**Homo sapiens KDM4B (Lysine-specific demethylase 4B)**

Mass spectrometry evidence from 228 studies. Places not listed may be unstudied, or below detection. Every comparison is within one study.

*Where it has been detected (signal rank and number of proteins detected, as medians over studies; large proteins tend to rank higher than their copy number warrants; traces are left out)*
- LGG275 astrocytoma cells: #860 of 5300 (1 study)
- NCI-H929 cells: #1500 of 8500 (1 study)
- B cells: #1200 of 4400 (2 studies, 910 to 1400)
- OV81.2 cells: #1800 of 7200 (1 study)
- HEK293T cells (Homo sapiens with Severe acute respiratory syndrome coronavirus 2): #1600 of 5200 (1 study)
- HEL cells: #1700 of 5500 (1 study)
- heart left ventricle: #1700 of 5500 (1 study)
- chronic lymphocytic leukemia cells: #1500 of 3800 (3 studies, 250 to 2400)
- naive B cells: #1400 of 3300 (2 studies, 910 to 1900)
- PEO1 cells: #2000 of 6300 (1 study)
- KBM-7 cells: #2200 of 7500 (1 study)
- anterior lens capsule: #1800 of 5500 (1 study)
- NT2-D1 cells: #1800 of 5000 (1 study)
- brain organoids (Homo sapiens with Oropouche virus): #1900 of 5200 (1 study)
- prostate cancer organoids: #2400 of 7100 (1 study)
- JJN-3 cells: #2600 of 8400 (1 study)
- SW1990 cells: #2400 of 7000 (1 study)
- iPSC-derived neural cells: #2600 of 8300 (1 study)
- RC-K8 cells: #2800 of 7800 (1 study)
- tonsil: #2300 of 5000 (1 study)
- glioma stem cells: #3100 of 8500 (2 studies, 2500 to 3600)
- skeletal muscle: #2400 of 5100 (1 study)
- THP-1 cells: #2600 of 6100 (4 studies, 1500 to 4300)
- KG-1a cells: #2700 of 6000 (1 study)
- ARPE-19 cells: #3300 of 8300 (1 study)
- JeKo-1 cells: #2700 of 5500 (1 study)
- OPM-2 cells: #3300 of 8100 (1 study)
- KG-1 cells: #2800 of 6000 (1 study)
- WaGa cells (Homo sapiens with Merkel cell polyomavirus): #2400 of 4200 (1 study)
- HUVEC: #3400 of 8500 (1 study)
- PeTa cells: #2200 of 3700 (1 study)
- KYSE-270 cells: #3400 of 8300 (1 study)
- thymus: #2100 of 3100 (1 study)
- OVCAR-3 cells: #3500 of 8700 (2 studies, 1200 to 5800)
- SK-N-BE(2) cells: #3100 of 6600 (2 studies, 3000 to 3100)
- Kasumi-1 cells: #2600 of 4500 (3 studies, 2500 to 3700)
- peripheral blood leukemia cells: #2900 of 5700 (2 studies, 1900 to 3900)
- NCI-H660 cells: #3700 of 9500 (1 study)
- embryonic stem cells: #3700 of 9000 (3 studies, 3100 to 4600)
- NB1 cells: #3600 of 8300 (2 studies, 2800 to 4400)
- PSN1 cells: #3700 of 8900 (1 study)
- MV4-11 cells: #3300 of 7000 (4 studies, 2800 to 4300)
- induced neurons: #3300 of 6700 (2 studies, 3200 to 3300)
- T-ALL cells: #3400 of 7500 (1 study)
- U937 cells: #3400 of 7300 (1 study)
- OV231 cells: #3400 of 7200 (1 study)
- iPSC-derived neurons: #3700 of 8100 (3 studies, 2700 to 4500)
- COR-L24 cells: #3800 of 8500 (1 study)
- SEM cells: #3700 of 8100 (1 study)
- T-REx-293 cells: #3900 of 8900 (1 study)
- MOLT-4 cells: #3200 of 6100 (1 study)
- iPSC-derived neuronal cells: #3600 of 7600 (1 study)
- renal proximal tubular epithelial cells: #3600 of 7500 (1 study)
- neurons: #3200 of 5800 (1 study)
- MOLM-13 cells: #3600 of 7600 (2 studies, 2200 to 5100)
- cortical organoids: #3100 of 5500 (2 studies, 2800 to 3400)
- urothelial cells: #3700 of 7500 (1 study)
- lung endothelial cells: #4000 of 8500 (1 study)
- peripheral blood mononuclear cells: #3300 of 5700 (2 studies, 2700 to 3900)
- urothelial cells (Homo sapiens with BK polyomavirus): #3800 of 7500 (1 study)
- foreskin fibroblasts: #4200 of 9000 (1 study)
- blood outgrowth endothelial cells: #4000 of 8300 (1 study)
- MM.1S cells: #3700 of 7000 (3 studies, 2900 to 4700)
- aortic endothelial cells: #4100 of 8600 (1 study)
- Ramos cells: #3600 of 6600 (3 studies, 2900 to 4500)
- cerebral organoids: #3900 of 7500 (3 studies, 3700 to 3900)
- renal proximal tubular epithelial cells (Homo sapiens with BK polyomavirus): #3900 of 7500 (1 study)
- cardiac endothelial cells: #4200 of 8400 (1 study)
- MDA-MB-231 cells: #4000 of 7900 (4 studies, 3600 to 5500)
- OCI-Ly1 cells: #4100 of 7900 (1 study)
- iPSC-derived cardiomyocytes: #4200 of 8500 (2 studies, 4100 to 4400)
- double-positive cells: #3500 of 5800 (1 study)
- NCI-H1568 cells: #3900 of 7200 (1 study)
- brain endothelial cells: #4300 of 8500 (1 study)
- AML cells: #3800 of 6600 (1 study)
- liver endothelial cells: #4300 of 8400 (1 study)
- MEG-01 cells: #4100 of 7400 (1 study)
- kidney endothelial cells: #4400 of 8500 (1 study)
- neural progenitor cells: #3900 of 6500 (2 studies, 3400 to 4400)
- THP-1 macrophages: #4000 of 7100 (1 study)
- induced hepatocytes: #3700 of 5900 (1 study)
- HEK293 cells: #4100 of 7100 (14 studies, middle half 3000 to 4900)
- HUVEC-CS cells: #3700 of 5900 (1 study)
- A-498 cells: #4200 of 7400 (1 study)
- D283 Med cells: #4800 of 9600 (1 study)
- A549 cells: #4200 of 7400 (5 studies, 670 to 6200)
- LNCaP cells: #4200 of 7400 (2 studies, 3600 to 4900)
- HEK293T cells: #4300 of 7600 (7 studies, 1500 to 5200)
- Merkel cell carcinoma xenograft tumor (Homo sapiens with Mus musculus): #5100 of 11000 (1 study)
- HMy2.C1R cells: #4300 of 7700 (1 study)
- LM2 cells: #4300 of 7400 (1 study)
- BT-474 cells: #4400 of 8000 (2 studies, 3200 to 5700)
- Hs 578T cells: #3700 of 5600 (2 studies, 3500 to 3900)
- TIG-3 cells: #4100 of 6700 (1 study)
- Jurkat cells: #4200 of 7200 (6 studies, 2500 to 5600)
- telencephalic organoids: #3800 of 5900 (1 study)
- trophectoderm-like cells: #4700 of 8600 (1 study)
- Ishikawa cells: #4200 of 6800 (1 study)
- embryoid bodies: #5000 of 9500 (1 study)
- LP-1 cells: #4600 of 8100 (1 study)
- OCI-AML5 cells: #3900 of 5900 (1 study)
- SK-N-BE(2) cells (Homo sapiens with Human alphaherpesvirus 3): #3800 of 5600 (1 study)
- iPSC-derived macrophages: #4900 of 9100 (1 study)
- T47D cells: #3800 of 5600 (3 studies, 2000 to 4800)
- prostate cancer cells: #5000 of 9600 (1 study)
- intestinal organoid monolayers (Homo sapiens with microbial community): #4100 of 6300 (1 study)
- HCT116 cells: #4700 of 8100 (4 studies, 3800 to 5800)
- colon organoids: #4500 of 7500 (1 study)
- iPSC-derived dopaminergic neurons: #4900 of 8800 (1 study)
- Huh7 cells: #5200 of 9800 (3 studies, 4700 to 5300)
- SD-1 cells: #4000 of 5700 (1 study)
- 22Rv1 cells: #4500 of 7300 (1 study)
- THP-1 macrophages (Homo sapiens with Vaccinia virus): #4500 of 7200 (1 study)
- UT-7 cells: #4100 of 5900 (1 study)
- HT-1080 cells: #4900 of 8500 (2 studies, 4400 to 5500)
- NB4 cells: #4100 of 6000 (1 study)
- MCF-7 cells: #4600 of 7400 (5 studies, 3400 to 5800)
- lentoid bodies: #5000 of 8700 (1 study)
- K562 cells: #4600 of 7300 (3 studies, 4600 to 4900)
- choroid plexus organoids: #4300 of 6300 (1 study)
- proximal tubular epithelial cells: #4300 of 6400 (1 study)
- iPSC-derived microglia: #4400 of 6500 (1 study)
- retinal pigment epithelium: #4600 of 7100 (1 study)
- HepG2 cells: #5000 of 8200 (3 studies, 3800 to 5400)
- KCNR cells: #5200 of 8700 (1 study)
- induced pluripotent stem cells: #4900 of 7800 (7 studies, 4300 to 5500)
- melanoma cells: #4800 of 7400 (1 study)
- TT cells: #5000 of 8100 (1 study)
- iPSC-derived retinal pigment epithelium: #4900 of 7600 (1 study)
- HEK293 Flp-In cells: #5200 of 8400 (1 study)
- SH-SY5Y cells: #5400 of 9000 (6 studies, 2100 to 6200)
- MAST109 cells: #5300 of 8700 (1 study)
- HAP1 cells: #5300 of 8600 (3 studies, 3200 to 5700)
- Mast97 cells: #5400 of 8700 (1 study)
- DLD-1 cells: #5600 of 9300 (2 studies, 5000 to 6100)
- Huh7 cells (Homo sapiens with MERS coronavirus): #4800 of 6900 (1 study)
- MFM223 and MDA-MB-231 cells: #4800 of 6900 (1 study)
- MEL202 R625G-DEG cells: #5200 of 7900 (1 study)
- iPSC-derived astrocytes (Homo sapiens with JC polyomavirus): #5200 of 7600 (1 study)
- PC-3 cells: #5200 of 7600 (3 studies, 4900 to 5500)
- LS180 cells: #6300 of 11000 (1 study)
- HMC3 cells: #5500 of 8200 (1 study)
- MDA-MB-468 cells: #6500 of 11000 (1 study)
- HT-29 cells: #6000 of 9100 (3 studies, 2900 to 6300)
- BT-20 cells: #5600 of 8100 (1 study)
- kidney tubular epithelial cells: #6000 of 9200 (1 study)
- SW480 cells: #5800 of 8500 (1 study)
- SK-MEL-28 cells: #6700 of 11000 (1 study)

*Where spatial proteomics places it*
- nucleus: NCI-H1568 cells, NCI-H1975 cells, NCI-H2009 cells, NCI-H727 cells, HEK293 cells, SGBS preadipocytes
- nucleosol: HCC827 cells, MCF7 cells, NCI-H322 cells

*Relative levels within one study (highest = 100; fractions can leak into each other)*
- biliary tract cancer cell lines 100, haematopoietic and lymphoid cancer cell lines 77, endometrium cancer cell lines 58, prostate cancer cell lines 57, down to thyroid cancer cells 38
- HCC1187 cells 100, LCC2 cells 81, MCF7 cells 61, SK-BR-3 cells 61, down to HCC1937 cells 47
- T47D cells 100, MDA-MB-157 cells 80, HCC1419 cells 72, CAL-51 cells 64, down to HCC38 cells 42
- HCC2157 cells 100, HCC1599 cells 95, MDA-MB-453 cells 82, SUM185PE cells 73, down to HCC1937 cells 47
- MOLM-13 cells 100, KG-1a cells 70, MV4-11 cells 66, KG-1 cells 63, down to SET-2 cells 4
- SH-4 cells 100, RPMI-7951 cells 44, A375 cells 16, G-361 cells 10, down to SK-MEL-3 cells 7
- KYSE-270 cells 100, COR-L24 cells 84, TT cells 34
- SW1990 cells 100, MIA PaCa-2 cells 7, PANC-1 cells 5, HPAC cells 1, down to AsPC-1 cells 1
- fractions of neural stem cells: nucleus 100, whole 30, cytosol 17

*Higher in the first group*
- riboflavin-deficient vs 1 µM riboflavin medium, 144 h, in human A375 melanoma cells: 2.2x (n=5)
- cisplatin vs dimethylformamide vehicle, in human A549 lung carcinoma cells: 2.2x (n=5)
- triple-negative breast tumor vs matched adjacent non-tumor tissue, in surgically resected breast tissue from patients with triple-negative breast cancer: 2.9x (n=9)
- cortical organoids (IDMA medium) vs undifferentiated iPSCs, in 10-week cortical organoids differentiated from human induced pluripotent stem cells vs human induced pluripotent stem cells (UCLiOO017-A-1 line): 13x (n=3)
- embryoid bodies vs iPSCs, in embryoid bodies differentiated from human hi12 iPSCs vs human hi12 induced pluripotent stem cells: 2.8x (n=3)
- gefitinib-resistant HCC827/GR vs parental HCC827, in human HCC827 lung adenocarcinoma cells: 1.6x (n=3)
- FLAG-UPF3A overexpression vs wild type, in human HEK293 cells: quantified only in UPF3A overexpression (n=4)
- MLN4924 (2 µM, 24 h) vs DMSO, in human HEK293T cells: 1.5x (n=3)
- chronic heat stress 39 °C for 1 day vs 37 °C, wild type, in human HEK293T cells: 1.9x (n=3)
- chronic heat stress 39 °C for 1 day vs 37 °C, Hsp90α knockout, in human HEK293T cells: 1.5x (n=3)
- MG132 (from 2 h after infection) vs no MG132, in vaccinia virus infection at 12 h, in human HFFF-TERT fibroblasts: 1.8x (n=3)
- PHD2 and GSTP1 double knockout vs control, in human HT29 colorectal cancer cells: 1.7x (n=3)
- induced hepatocytes vs iPSCs, both control, in induced hepatocytes differentiated from human iPSCs in culture vs human induced pluripotent stem cells: 2.2x (n=5)
- day 1 vs day 0 of neuronal differentiation, in H9 human embryonic stem cells differentiating into induced neurons by NGN2 induction: 2.2x (n=2)
- day 2 vs day 0 of neuronal differentiation, in H9 human embryonic stem cells differentiating into induced neurons by NGN2 induction: 2.4x (n=2)
- day 4 vs day 0 of neuronal differentiation, in H9 human embryonic stem cells differentiating into induced neurons by NGN2 induction: 2.5x (n=2)
- day 6 vs day 0 of neuronal differentiation, in H9 human embryonic stem cells differentiating into induced neurons by NGN2 induction: 2.1x (n=2); this study has 3 more such comparisons
- day 7 of neuronal induction vs undifferentiated iPSCs, in human iPSC-derived cells carrying doxycycline-inducible NGN2, cultured feeder-free: 2.8x (n=3)
- day 14 of neuronal induction vs undifferentiated iPSCs, in human iPSC-derived cells carrying doxycycline-inducible NGN2, cultured feeder-free: 2.5x (n=3)
- iPSC 201B7 vs parental dermal fibroblasts, in human induced pluripotent stem cells 201B7 vs human dermal fibroblasts HDF1388 in culture: 2.4x (n=3)
- day 3 of neuronal differentiation vs undifferentiated iPSCs, in human KOLF2.1J iPSCs differentiated into neurons in culture: 4.3x (n=5)
- day 7 of neuronal differentiation vs undifferentiated iPSCs, in human KOLF2.1J iPSCs differentiated into neurons in culture: 4.1x (n=5)
- day 10 of neuronal differentiation vs undifferentiated iPSCs, in human KOLF2.1J iPSCs differentiated into neurons in culture: 2.8x (n=5)
- day 14 of neuronal differentiation vs undifferentiated iPSCs, in human KOLF2.1J iPSCs differentiated into neurons in culture: 2.3x (n=5); this study has 2 more such comparisons
- day 4 of differentiation vs day 0 iPSCs, in human Ff-I01 iPSCs differentiated into hepatocyte-like cells in 2D culture: 3.6x (n=2)
- day 9 of differentiation vs day 0 iPSCs, in human Ff-I01 iPSCs differentiated into hepatocyte-like cells in 2D culture: 1.7x (n=3)
- pitavastatin (24 h) vs DMSO, in BRAF-inhibitor resistant cells, in human K029A melanoma cells: 1.5x (n=3)
- 10 nM R1881 vs ethanol vehicle, in human LNCaP cells grown in charcoal-stripped serum medium: 1.7x (n=3)
- day 15 of differentiation vs day 0, wild type, in human LUHMES cells differentiated towards neurons in culture: 3.1x (n=3)
- large cell neuroendocrine carcinoma vs adenocarcinoma, in early-stage non-small cell lung cancer tumours: 1.5x (n=10)
- ONECUT2 induction with doxycycline vs uninduced, in human NCI-H510 small cell lung cancer cells with doxycycline-inducible ONECUT2: 3x (n=4)
- EZH2 inhibitor vs DMSO, in human OCI-Ly18 diffuse large B cell lymphoma cells: 1.6x (n=4)
- DOT1L inhibitor plus EZH2 inhibitor vs DMSO, in human OCI-Ly18 diffuse large B cell lymphoma cells: 2x (n=4)
- day 59 duct-like organoids vs day 13 pancreatic progenitors, in pancreatic cells differentiated in vitro from human embryonic stem cell line HUES8: 1.3x (n=3)
- day 3 vs day 0 of neuronal induction, 2D culture, in human ReNcell neural stem cells differentiated into neurons: 1.3x (n=2)
- day 8 vs day 0 of neuronal induction, 2D culture, in human ReNcell neural stem cells differentiated into neurons: 1.7x (n=2)
- day 18 vs day 0 of neuronal induction, 3D culture, in human ReNcell neural stem cells differentiated into neurons: 1.8x (n=2)
- hypoxia vs normoxia, both at pH 7.4, in human SW1222 colorectal cancer cells: 3.3x (n=3)
- hypoxia vs normoxia, both at pH 6.4, in human SW1222 colorectal cancer cells: 2.5x (n=3)

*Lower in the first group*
- gemcitabine (20 nM, 24 h) vs untreated, in human A375 melanoma cells: 1.9x (n=3)
- 3D culture vs 2D adherent culture, control shGFP cells, in human A673 Ewing sarcoma cells: 1.5x (n=3)
- EBV infection (2 days) vs uninfected, in primary B cells isolated from human peripheral blood and cultured: 1.6x (n=3)
- EBV infection (4 days) vs uninfected, in primary B cells isolated from human peripheral blood and cultured: 2.3x (n=3)
- EBV infection (7 days) vs uninfected, in primary B cells isolated from human peripheral blood and cultured: 2.4x (n=3)
- EBV infection (14 days) vs uninfected, in primary B cells isolated from human peripheral blood and cultured: 2.5x (n=3)
- prototypic OROV BeAn infection vs mock, in brain organoids derived from human induced pluripotent stem cells: 2x (n=3)
- IMT1 (96 h) vs untreated, in cultured human cancer cells: 2.4x (n=5)
- 96 h after BCR stimulation vs before stimulation, in primary chronic lymphocytic leukemia B cells from peripheral blood of patients, cultured ex vivo: 1.6x (n=6)
- 5 µM FRB44 vs untreated, in patient-derived GNS166 glioma stem cells cultured as adherent neural stem cell cultures: 2x (n=4)
- 5 µM FRB56 vs untreated, in patient-derived GNS166 glioma stem cells cultured as adherent neural stem cell cultures: 1.5x (n=4)
- CB039 (24 h) vs DMSO, in human HCT-116 colon cancer cells: 1.6x (n=4)
- BI03058451 (1 µM, 24 h) vs DMSO, in human HEK293 cells: 2.5x (n=3)
- cycloheximide (100 µg/ml, 24 h) vs DMSO, in human HEK293 cells: 2.8x (n=3)
- CC-885 (1 µM, 24 h) vs DMSO, in human HEK293 cells: 2.4x (n=3)
- MARCHF6 knockout vs non-targeting control, in human HEK293T cells: 1.4x (n=3)
- Torin2 (24 h) vs DMSO, in human HMC3 microglial cells: 1.7x (n=3)
- DMAG-17 (3 days) vs untreated, in proliferative early-passage human IMR90 lung fibroblasts: 1.6x (n=3)
- H1N1 (MOI 5, 48 h) vs mock infection, in human iPSC-derived (KOLF2.1J) neurons differentiated for 21 days: 1.6x (n=3)
- H1N1 (MOI 5, 5 days) vs mock infection, in human iPSC-derived (KOLF2.1J) neurons differentiated for 21 days: 2.3x (n=3)
- HSV-1 (MOI 0.1, 5 days) vs mock infection, in human iPSC-derived (KOLF2.1J) neurons differentiated for 21 days: 2x (n=3)
- HSV-1 (MOI 1, 5 days) vs mock infection, in human iPSC-derived (KOLF2.1J) neurons differentiated for 21 days: 1.7x (n=3)
- chronic BRAF-inhibitor resistant vs parental, both DMSO-treated, in human K029A melanoma cells: 2x (n=3)
- pitavastatin plus GGPP vs pitavastatin alone, in BRAF-inhibitor resistant cells, in human K029A melanoma cells: 1.3x (n=3)
- compound T (48 h) vs DMSO, in human LNCaP cells: 3.5x (n=3)
- 25% cell-free amniotic fluid vs none, both with TGFb, in human LX2 hepatic stellate cells: 1.6x (n=3)
- classical Hodgkin lymphoma cells vs small lymphocytic lymphoma cells, in laser-microdissected cells from FFPE lymph node tissue of a patient with composite lymphoma: 3.6x (n=4, technical repeats)
- long-term estrogen-deprived (LTED) vs parental, both serum-starved and unstimulated, in human MCF7 breast cancer cells: 2.4x (n=3)
- tamoxifen-resistant (TAMR) vs parental, both serum-starved and unstimulated, in human MCF7 breast cancer cells: 2.4x (n=3)
- long-term estrogen-deprived (LTED) cells in their own estrogen-free medium vs parental cells in normal medium, in human MCF7 breast cancer cells: 1.8x (n=3)
- long-term estrogen deprivation vs parental regular medium, in human MCF7 breast cancer cells: 1.7x (n=3)
- palbociclib (7 days) vs DMSO, serum-free medium for the last 24 h, in human MDA-MB-231 breast cancer cells: 1.3x (n=3)
- TR-57 (150 nM, 48 h) vs DMSO vehicle, in human MDA-MB-231 triple-negative breast cancer cells: 1.7x (n=11)
- IFN-γ (48 h) vs no IFN-γ, both with PTP4A1 siRNA, in human NCI-H1944 lung adenocarcinoma cells: 1.3x (n=3)
- doxycycline-induced CDS2 knockout vs DMSO vehicle, in human OMM2.5 uveal melanoma cells expressing Cas9 with a doxycycline-inducible CDS2 sgRNA: 1.6x (n=3)
- JWJ-01-306 (5 days) vs DMSO, in human pancreatic ductal adenocarcinoma cells: 1.6x (n=3)
- 5 uM brequinar (24 h) vs DMSO, in human PaTu-8902 pancreatic cancer cells: 1.3x (n=3)
- 5 uM brequinar (24 h) vs DMSO, in human PaTu-8988T pancreatic cancer cells: 1.3x (n=3)
- compound T (48 h) vs DMSO, in human PC3 cells: 2.7x (n=3)
- 12 h after enzymatic dissociation vs undissociated monolayer, in human induced pluripotent stem cell-derived retinal pigment epithelium monolayers: 1.3x (n=3)
- 48 h after enzymatic dissociation vs undissociated monolayer, in human induced pluripotent stem cell-derived retinal pigment epithelium monolayers: 1.4x (n=3)
- VZV infection (48 h) vs uninfected, in human SK-N-BE2 neuroblastoma cells: 1.8x (n=12)
- VZV infection (22 h) vs uninfected, in human SK-N-BE2 neuroblastoma cells: 1.7x (n=4)
- VZV infection (30 h) vs uninfected, in human SK-N-BE2 neuroblastoma cells: 1.8x (n=4)
- MVA infection (12 h) vs mock-infected (12 h), in PMA-differentiated human THP-1 macrophages: 1.5x (n=2)
- MVA infection with cytosine arabinoside (12 h) vs mock-infected (12 h), in PMA-differentiated human THP-1 macrophages: 1.5x (n=2)

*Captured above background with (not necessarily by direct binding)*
- EGFP-MAST1 truncation mast27 pull-down vs EGFP alone, in GFP-Trap pull-downs from human HEK293 cells overexpressing EGFP-tagged constructs: 18x (n=3)
- EGFP-MAST1 truncation mast116 pull-down vs EGFP alone, in GFP-Trap pull-downs from human HEK293 cells overexpressing EGFP-tagged constructs: 23x (n=3)
- EGFP-MAST1 truncation mast168 pull-down vs EGFP alone, in GFP-Trap pull-downs from human HEK293 cells overexpressing EGFP-tagged constructs: 19x (n=3)
- GFP-TRIB3 pull-down vs GFP alone, in anti-GFP pull-downs from human HEK293T cells transiently expressing GFP-fusion proteins: quantified only in TRIB3 WT (n=3)
- GFP-TRIB3 N-terminal deletion pull-down vs GFP alone, in anti-GFP pull-downs from human HEK293T cells transiently expressing GFP-fusion proteins: quantified only in TRIB3 dN (n=3)
- GFP-TRIB3 C-terminal deletion pull-down vs GFP alone, in anti-GFP pull-downs from human HEK293T cells transiently expressing GFP-fusion proteins: quantified only in TRIB3 dC (n=3)
- MYB ChIP vs IgG ChIP, both DMSO-treated, in ChIP pull-downs of crosslinked chromatin from human Jurkat cells: 8.2x (n=4)
- MYB ChIP vs IgG ChIP, both dTAG-treated, in ChIP pull-downs of crosslinked chromatin from human Jurkat cells: 3.3x (n=4)
- MFN2 pull-down vs IgG control pull-down, in wild-type cells, in anti-MFN2 immunoprecipitations from human MShef11 embryonic stem cells vs anti-IgG control immunoprecipitations from human MShef11 embryonic stem cells: 3.2x (n=3)

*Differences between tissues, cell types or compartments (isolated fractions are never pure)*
- CD8+ T cells vs B cells, in Homo sapiens: quantified only in B cells (n=4)
- nuclear fraction vs cytoplasmic fraction, in Homo sapiens HEK293F cells: 3x higher (n=4)
- CD44-negative GLAST-negative oligodendrocyte-like cells vs CD44-positive GLAST-positive astrocyte-like cells, in sorted cells of the IDH1-mutant astrocytoma-derived line LGG275 after growth factor withdrawal: 1.8x higher (n=3)
- nucleus vs whole cell input, in human neural stem cells: 3.2x higher (n=4)
- nucleus vs cytosol, in human neural stem cells: 5.4x higher (n=4)
- hSYN1::dTomato+ neurons vs SOX2::EGFP+ progenitors at day 120, in Homo sapiens: 1.4x higher (n=3)

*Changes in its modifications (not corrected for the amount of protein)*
- S566 phosphorylation (O94953): 30 min anti-IgM stimulation vs unstimulated, both with DMSO solvent, in human BL-2 Burkitt lymphoma cells: 1.7x higher (n=2)
- S566 phosphorylation (O94953): 10% serum (10 min) vs untreated, in human BT-474 cells: 3.1x higher (n=4)
- S566 phosphorylation (O94953): 10% serum (10 min) vs untreated, in human cardiac myocytes (HCM) in culture: 5.2x higher (n=4)
- S566 phosphorylation (O94953): 10% serum (10 min) vs untreated, in human DLD-1 cells: 3.2x higher (n=4)
- S566 phosphorylation (O94953): 10% serum (10 min) vs untreated, in human ML-1 cells: 2.4x higher (n=4)
- S566 phosphorylation (O94953): SCF (8 min) vs untreated, in human skin-derived mast cells cultured from skin: quantified only in SCF 8 min (n=3)
- S622 phosphorylation (O94953): PIM3 overexpression vs control, in human liver cancer cells: 2.3x lower (n=3)
- T1065 phosphorylation (O94953): 8 days vs 0 min of differentiation, in human pluripotent stem cells differentiating into cerebral organoids: 1.6x higher (n=4)
- T571 phosphorylation (O94953): 10% serum (10 min) vs untreated, in human cardiac myocytes (HCM) in culture: 12x lower (n=4)